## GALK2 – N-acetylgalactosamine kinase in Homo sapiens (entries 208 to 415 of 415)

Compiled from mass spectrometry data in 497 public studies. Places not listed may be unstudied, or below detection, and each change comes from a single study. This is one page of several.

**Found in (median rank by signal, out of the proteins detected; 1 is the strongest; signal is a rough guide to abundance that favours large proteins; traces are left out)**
  renal proximal tubular epithelial cells  rank 3600 of 7500 (1 study)
  OCI-AML5 cells  rank 3200 of 5900 (1 study)
  mobilized peripheral blood CD34+ cells  rank 3800 of 8300 (1 study)
  colorectal cancer organoids  rank 3300 of 6300 (2 studies, 3100 to 3600)
  HFFF2 cells  rank 3400 of 6700 (1 study)
  SW1990 cells  rank 3500 of 7000 (1 study)
  trophectoderm-like cells  rank 3900 of 8600 (1 study)
  OCI-Ly1 cells  rank 3800 of 7900 (1 study)
  MAST109 cells  rank 4000 of 8700 (1 study)
  JHOC-5 cells  rank 3000 of 5100 (1 study)
  VCaP cells  rank 3400 of 6300 (2 studies, 3200 to 3600)
  lung endothelial cells  rank 3900 of 8500 (1 study)
  dermal fibroblasts  rank 3500 of 6700 (2 studies, 3400 to 3600)
  esophagus  rank 3300 of 6000 (1 study)
  ME-1 cells  rank 3300 of 5800 (1 study)
  Jurkat cells  rank 3700 of 7500 (7 studies, 2300 to 4700)
  HepAD38 cells  rank 2800 of 4400 (1 study)
  DLD-1 cells  rank 3800 of 7800 (4 studies, 3200 to 4600)
  Kasumi-1 cells  rank 2900 of 4500 (3 studies, 1800 to 3200)
  CD8+ CAR-T cells  rank 3400 of 6400 (1 study)
  Huh7 cells (Homo sapiens with MERS coronavirus)  rank 3600 of 6900 (1 study)
  HL-60 cells  rank 3300 of 5700 (3 studies, 2200 to 4000)
  KG-1a cells  rank 3300 of 6000 (1 study)
  Huh7 cells (Homo sapiens with SARS coronavirus)  rank 3500 of 6500 (1 study)
  cervical squamous cell carcinoma cells  rank 3500 of 6300 (1 study)
  A375 cells  rank 3400 of 6100 (9 studies, middle half 2700 to 3600)
  breast tumor  rank 3000 of 4700 (4 studies, 1700 to 3200)
  umbilical vein endothelial cells  rank 3400 of 6200 (2 studies, 3200 to 3600)
  UT-7 cells  rank 3300 of 5900 (1 study)
  MDA-MB-415 cells  rank 2800 of 4000 (1 study)
  aortic endothelial cells  rank 4100 of 8600 (1 study)
  HUVEC  rank 3800 of 7500 (4 studies, 3100 to 4900)
  MDA-MB-231 cells  rank 3400 of 6000 (8 studies, middle half 2700 to 4800)
  NCI-H929 cells  rank 4000 of 8500 (1 study)
  skin organoid epidermis  rank 3700 of 7100 (1 study)
  A431 cells  rank 3500 of 6200 (2 studies, 2900 to 4100)
  THP-1 cells  rank 3500 of 6100 (6 studies, 2300 to 3500)
  skin  rank 3100 of 4800 (1 study)
  TEX cells  rank 3600 of 6800 (1 study)
  SW620 cells  rank 3600 of 6800 (3 studies, 2800 to 3800)
  brain microvascular endothelial cells  rank 3200 of 5100 (4 studies, 1500 to 3600)
  A2780 cells  rank 3800 of 7300 (3 studies, 1900 to 3800)
  KM12SM cells  rank 3600 of 6700 (1 study)
  iPSC-derived retinal pigment epithelium  rank 3900 of 7600 (1 study)
  MIA PaCa-2 cells  rank 3700 of 6800 (5 studies, 2100 to 4700)
  cardiac endothelial cells  rank 4100 of 8400 (1 study)
  PLB-985 cells  rank 3500 of 5900 (1 study)
  monocyte-derived macrophages  rank 3400 of 5800 (4 studies, 2900 to 3800)
  COR-L24 cells  rank 4200 of 8500 (1 study)
  cancer cell lines  rank 3800 of 6900 (2 studies, 3300 to 4300)
  kidney tubular epithelial cells  rank 4300 of 9200 (1 study)
  SKM-1 cells  rank 3500 of 6000 (1 study)
  bronchial epithelial cells (Homo sapiens with Severe acute respiratory syndrome coronavirus 2)  rank 3300 of 5400 (1 study)
  endothelial cells  rank 3000 of 4300 (1 study)
  MRC-5 cells (Homo sapiens with Simian adenovirus Y25 with Severe acute respiratory syndrome coronavirus 2)  rank 3500 of 5900 (1 study)
  THP-1 cells (Homo sapiens with Semliki Forest virus)  rank 3200 of 4900 (1 study)
  liver endothelial cells  rank 4200 of 8400 (1 study)
  BT-20 cells  rank 3600 of 6000 (2 studies, 2400 to 4700)
  bronchial epithelial cells  rank 3400 of 5500 (1 study)
  blood outgrowth endothelial cells  rank 4200 of 8300 (1 study)
  OECM-1 cells  rank 3800 of 6700 (1 study)
  KM12 cells  rank 3400 of 5500 (2 studies, 2600 to 4300)
  cerebral organoids  rank 3900 of 6900 (2 studies, 3800 to 4000)
  LM3 cells  rank 3400 of 5300 (1 study)
  MRC-5 cells  rank 3600 of 5900 (1 study)
  urothelial cells  rank 4000 of 7500 (1 study)
  Mast97 cells  rank 4400 of 8700 (1 study)
  MEL202 R625G-DEG cells  rank 4200 of 7900 (1 study)
  mesenchymal stem cells  rank 3900 of 6900 (2 studies)
  Huh7 cells  rank 4200 of 8200 (5 studies, 3500 to 6400)
  HepG2 cells  rank 4200 of 7800 (11 studies, middle half 3900 to 4700)
  A673 cells  rank 3700 of 6300 (1 study)
  LPS141 cells  rank 3800 of 6600 (1 study)
  pleura  rank 3500 of 5500 (1 study)
  U-87 MG cells  rank 4200 of 7900 (2 studies, 3300 to 5000)
  T24 cells  rank 4200 of 7700 (2 studies, 2500 to 5800)
  CD4+ CAR-T cells  rank 3400 of 5100 (1 study)
  urothelial cells (Homo sapiens with BK polyomavirus)  rank 4100 of 7500 (1 study)
  ovarian tumor  rank 4100 of 7300 (3 studies, 3700 to 4500)
  fibroblasts (Homo sapiens with Murine respirovirus)  rank 4100 of 7300 (1 study)
  skull  rank 3400 of 5100 (1 study)
  bronchial epithelial cells (Homo sapiens with Severe acute respiratory syndrome-related coronavirus)  rank 3500 of 5400 (1 study)
  foreskin fibroblasts  rank 4100 of 7200 (1 study)
  ML-2 cells  rank 3700 of 5800 (1 study)
  Ewing sarcoma xenograft tumors (Homo sapiens with Mus musculus)  rank 3600 of 5600 (1 study)
  BE(2)-C cells  rank 4200 of 7400 (1 study)
  peripheral blood leukemia cells  rank 3700 of 5700 (2 studies, 3500 to 3800)
  HCT-15 cells  rank 3600 of 5400 (1 study)
  metastatic pancreatic ductal adenocarcinoma tumor  rank 4100 of 7000 (1 study)
  HT-1080 cells  rank 4500 of 8500 (2 studies, 4400 to 4600)
  RS4;11 cells  rank 3700 of 5800 (1 study)
  EGI-1 cells  rank 3700 of 5800 (1 study)
  HCT116 cells  rank 4400 of 8000 (6 studies, 4200 to 7100)
  cholangiocytes  rank 4300 of 7500 (1 study)
  embryoid bodies  rank 4800 of 9500 (1 study)
  SU.86.86 cells  rank 4400 of 7900 (1 study)
  liver sinusoidal endothelial cells  rank 4200 of 6800 (1 study)
  IMR-90 cells  rank 4300 of 7500 (1 study)
  fibroblasts  rank 4200 of 7000 (2 studies, 4000 to 4500)
  OCI-AML3 cells  rank 3900 of 6000 (1 study)
  MCF10A cells  rank 4300 of 7200 (5 studies, 1600 to 4600)
  TT cells  rank 4600 of 8100 (1 study)
  1BR3-hTERT cells  rank 4400 of 7400 (1 study)
  neural progenitor cells  rank 3900 of 5700 (1 study)
  pericytes  rank 4100 of 6500 (1 study)
  colon cancer cells  rank 4000 of 6100 (1 study)
  Hep3B2.1-7 cells  rank 4200 of 6600 (1 study)
  Ewing sarcoma cells  rank 4400 of 7300 (1 study)
  HEK293T cells  rank 4600 of 7800 (9 studies, middle half 3600 to 5100)
  iPSC-derived neurons  rank 4200 of 6600 (1 study)
  SNU-423 cells  rank 4200 of 6600 (1 study)
  midbrain organoids  rank 4100 of 6300 (1 study)
  head and neck squamous cell carcinoma tumor  rank 5000 of 9200 (1 study)
  telencephalic organoids  rank 4000 of 5900 (1 study)
  MDA-MB-468 cells  rank 4300 of 6700 (3 studies, 2200 to 5400)
  Mono-Mac-6 cells  rank 4100 of 6000 (1 study)
  skin fibroblasts  rank 4500 of 7300 (2 studies, 3100 to 5900)
  KYSE-270 cells  rank 4800 of 8300 (1 study)
  iPSC-derived endothelial cells  rank 4400 of 6700 (1 study)
  NB4 cells  rank 4100 of 6000 (1 study)
  pericytes (Homo sapiens with Human immunodeficiency virus 1 with Severe acute respiratory syndrome coronavirus 2)  rank 4400 of 6500 (1 study)
  HEK293 cells  rank 4900 of 8200 (8 studies, middle half 4300 to 5200)
  U2OS cells  rank 4800 of 7600 (5 studies, 4300 to 5500)
  embryonic stem cells  rank 5000 of 8400 (2 studies)
  SNU-C5 cells (Homo sapiens with Escherichia coli)  rank 5200 of 9100 (1 study)
  GAMG cells  rank 4700 of 7400 (1 study)
  pericytes (Homo sapiens with Severe acute respiratory syndrome coronavirus 2)  rank 4500 of 6500 (1 study)
  SNU-C5 cells  rank 4900 of 8000 (1 study)
  induced pluripotent stem cells  rank 5200 of 8800 (4 studies, 4800 to 6400)
  mammary xenograft tumor (Homo sapiens with Mus musculus)  rank 5000 of 8100 (1 study)
  SH-SY5Y cells  rank 5400 of 9400 (5 studies, 2800 to 6000)
  prefrontal cortex  rank 5200 of 8500 (1 study)
  thoracic aorta  rank 4700 of 6800 (1 study)
  D283 Med cells  rank 5600 of 9600 (1 study)
  NCI-H1568 cells  rank 4800 of 7200 (1 study)
  valve interstitial cells  rank 5000 of 7600 (1 study)
  Flp-In 293 cells  rank 5100 of 7700 (1 study)
  MFM223 and MDA-MB-231 cells  rank 4800 of 6900 (1 study)
  SK-N-BE(2) cells  rank 5100 of 7600 (1 study)
  SK-MEL-28 cells  rank 6100 of 11000 (1 study)
  HEK293 Flp-In cells  rank 5400 of 8400 (1 study)
  1321N1 cells  rank 6500 of 11000 (1 study)
  T-REx-293 cells  rank 6100 of 8900 (1 study)
  iPSC-derived cardiomyocytes  rank 7600 of 11000 (1 study)

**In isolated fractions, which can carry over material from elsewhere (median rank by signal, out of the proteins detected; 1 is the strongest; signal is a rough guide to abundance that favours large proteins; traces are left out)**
  MHCCLM3 cells, extracellular vesicles  rank 370 of 1500 (1 study)
  K562 cells, NP-40-soluble fraction  rank 950 of 5400 (1 study)
  Caco-2 cells, culture medium  rank 590 of 2000 (1 study)
  fibroblasts, cytosol  rank 1300 of 6100 (1 study)
  fibroblasts, cytosol (Homo sapiens with Murine respirovirus)  rank 1300 of 5900 (1 study)
  LS1034 cells, culture medium  rank 1400 of 5700 (1 study)

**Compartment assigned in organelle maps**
  cytosol  U2OS cells, NCI-H2009 cells, HEK293 cells, SGBS adipocytes, SGBS preadipocytes, A549 cells

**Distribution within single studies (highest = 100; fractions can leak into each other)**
  SK-BR-3 cells 100, LCC2 cells 83, HCC1954 cells 78, HCC70 cells 77, down to HCC1187 cells 51
  MDA-MB-453 cells 100, HCC2157 cells 69, HCC1937 cells 57, HCC1599 cells 48, down to MDA-MB-468 cells 39
  hepatocytes 100, liver sinusoidal endothelial cells 44, Kupffer cells 24, hepatic stellate cells 8
  HT-29 cells 100, RKO cells 88, induced pluripotent stem cells 24
  U-937 cells 100, PL-21 cells 59, SET-2 cells 51, HEL92.1.7 cells 51, down to EOL-1 cells 7
  G-361 cells 100, A375 cells 95, RPMI-7951 cells 71, SK-MEL-1 cells 65, down to SK-MEL-3 cells 34
  ALL-PO cells 100, TALL-104 cells 93, COG-LL-317 cells 87, ALL-SIL cells 86, down to KOPN-8 cells 32
  PLC/PRF/5 cells 100, HuH-1 cells 96, Huh7 cells 28, Hep3B cells 24, down to SNU-182 cells 7
  K562 cells 100, NCI-H2030 cells 86, A431 cells 78, SK-MEL-2 cells 76, down to SK-MEL-147 cells 24
  AsPC-1 cells 100, MIA PaCa-2 cells 55, Panc 10.05 cells 48, PANC-1 cells 24, down to HPAC cells 13
  PLC/PRF/5 cells 100, HuH-1 cells 97, Huh7 cells 28, Hep3B cells 24, down to SNU-182 cells 7
  A2780 cells 100, NIH:OVCAR-3 cells 79, ES-2 cells 76, JHOC-5 cells 54, down to SK-OV-3 cells 43
  K562 cells 100, MOLM-16 cells 64, NOMO-1 cells 28

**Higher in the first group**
  22Rv1 prostate cancer cells vs benign RWPE-1 cells, both in MEM, in human 22Rv1 prostate cancer cells vs human RWPE-1 benign prostate epithelial cells: 1.5x (n=3)
  EBV infection (28 days) vs uninfected, in primary B cells isolated from human peripheral blood and cultured: 1.4x (n=3)
  SARS-CoV-2 infection (24 h) vs mock, in human Calu-3 cells: 1.4x (n=3)
  embryoid body differentiation vs undifferentiated stem cells, in embryoid bodies differentiated from human H9 embryonic stem cells vs human H9 embryonic stem cells: 1.4x (n=3)
  embryoid body differentiation vs undifferentiated stem cells, in embryoid bodies differentiated from human HS980 embryonic stem cells vs human HS980 embryonic stem cells: 1.7x (n=3)
  gefitinib-resistant HCC827/GR vs parental HCC827, in human HCC827 lung adenocarcinoma cells: 2.7x (n=3)
  indisulam (24 h) vs DMSO, in human HCT116 cells: 1.7x (n=6)
  14 days on 3D PDMS scaffolds vs day 0, in CD34-positive hematopoietic stem cells from mobilized peripheral blood of healthy donors, expanded in vitro: 1.9x (n=4)
  day 17 of differentiation vs day 0, in human induced pluripotent stem cells differentiated into keratinocytes in culture: 2.9x (n=5)
  LNCaP prostate cancer cells vs benign RWPE-1 cells, both in MEM, in human LNCaP prostate cancer cells vs human RWPE-1 benign prostate epithelial cells: 1.6x (n=3)
  10 nM R1881 vs ethanol vehicle, in human LNCaP cells grown in charcoal-stripped serum medium: 1.9x (n=3)
  co-culture with neural progenitor cells vs spheroids alone, in human MCF-7 breast cancer cells FACS-sorted from 3D spheroids: 1.5x (n=4)
  radioresistant vs parental (radiosensitive), in human MDA-MB-231 triple-negative breast cancer cells: 2.2x (n=3)
  JWJ-01-306 (5 days) vs DMSO, in human pancreatic ductal adenocarcinoma cells: 1.5x (n=3)
  day 59 duct-like organoids vs day 13 pancreatic progenitors, in pancreatic cells differentiated in vitro from human embryonic stem cell line HUES8: 3x (n=3)
  5 uM brequinar (7 days) vs DMSO, in human PaTu-8902 pancreatic cancer cells: 1.7x (n=3)
  compound T (48 h) vs DMSO, in human PC3 cells: 1.6x (n=3)
  FT671 vs DMSO, undifferentiated, in human SH-SY5Y neuroblastoma cells: quantified only in Undiff FT671 (n=3)
  3D culture vs 2D culture, in human SK-HEP-1 hepatocellular carcinoma cells: 1.5x (n=4)
  SW620 vs SW480 cells, in human SW620 colorectal adenocarcinoma cells vs human SW480 colorectal adenocarcinoma cells: 1.7x (n=3)

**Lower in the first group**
  PTGES3 CRISPRi knockdown vs control sgRNA, in human 22Rv1 prostate cancer cells expressing CRISPRi: 2.2x (n=3)
  BRAF-inhibitor-resistant A375R vs parental A375, both DMSO-treated, in BRAF-inhibitor-resistant human A375R melanoma cells selected with PLX4032 vs human A375 melanoma cells: 2.3x (n=4)
  term vs second trimester gestation, in extracellular vesicles isolated from human amniotic fluid: 2.2x (n=6)
  EBV infection (2 days) vs uninfected, in primary B cells isolated from human peripheral blood and cultured: 1.3x (n=3)
  COX6B1 knockout vs wild type, in human HEK293 cells: 1.6x (n=3)
  chronic heat stress 39 °C for 1 day vs 37 °C, wild type, in human HEK293T cells: 1.5x (n=3)
  chronic heat stress 39 °C for 4 days vs 37 °C, wild type, in human HEK293T cells: 2.2x (n=3)
  chronic heat stress 39 °C for 4 days vs 37 °C, Hsp90α knockout, in human HEK293T cells: 2.1x (n=3)
  iPSC 201B7 vs parental dermal fibroblasts, in human induced pluripotent stem cells 201B7 vs human dermal fibroblasts HDF1388 in culture: 2.9x (n=3)
  palbociclib (7 days) vs DMSO, in serum-free culture medium of human MDA-MB-231 breast cancer cells: 1.4x (n=3)
  M1 polarization (LPS + IFN-gamma) vs M2 polarization (IL-4 + IL-13), in in vitro polarized macrophages derived from blood monocytes of healthy donors: 1.8x (n=3)
  pancreatic ductal adenocarcinoma vs normal, in formalin-fixed paraffin-embedded pancreas tissue from people: 1.5x (n=9)
  VZV infection (30 h) vs uninfected, in human SK-N-BE2 neuroblastoma cells: 1.9x (n=4)
  temozolomide for 6 days vs untreated, in human U251 glioblastoma cells under continuous temozolomide treatment: quantified only in Day 0 (n=5)
  temozolomide for 10 days vs untreated, in human U251 glioblastoma cells under continuous temozolomide treatment: quantified only in Day 0 (n=5)

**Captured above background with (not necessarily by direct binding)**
  APEX2-ULK1 wild type vs APEX2 alone, both tethered to mitochondria, in APEX2 proximity-labelling streptavidin pull-downs from human U2OS Flp-In T-REx cells expressing mitochondria-anchored FRB-FIS1: quantified only in ULK1 wild-type (n=3)

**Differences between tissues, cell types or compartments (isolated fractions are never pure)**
  nucleus vs cytosol, resting cells, in Homo sapiens CD4+ T cells: 5.9x lower (n=3)
  membrane/organelle fraction vs cytosol, resting cells, in Homo sapiens CD4+ T cells: 3.8x lower (n=3)
  immortalized HCMEC/D3 cells vs primary HBMVEC, in Homo sapiens: 1.9x lower (n=3)
  hepatic stellate cells vs hepatocytes, in Homo sapiens: 13x lower (n=3)
  HT-29 cells vs iPSCs, in Homo sapiens: 3.9x higher (n=3)
  HUVECs vs iPSCs, in Homo sapiens: 3x higher (n=3)
  KURAMOCHI vs NIHOVCAR3 cells, in Homo sapiens: 2.5x lower (n=6)
  RKO cells vs iPSCs, in Homo sapiens: 3.4x higher (n=3)